# Enterococcus faecalis cca (CCA-adding enzyme)

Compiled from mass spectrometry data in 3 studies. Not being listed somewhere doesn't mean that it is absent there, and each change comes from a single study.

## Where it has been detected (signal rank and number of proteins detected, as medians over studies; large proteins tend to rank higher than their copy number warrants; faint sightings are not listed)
* cultured cells [no. 980 of 1700 (2 studies, 850 to 1100)]
* biofilm (Proteus mirabilis with Enterococcus faecalis) [no. 1900 of 5000 (1 study)]
* biofilm (Proteus mirabilis with Escherichia coli with Enterococcus faecalis) [no. 2100 of 5700 (1 study)]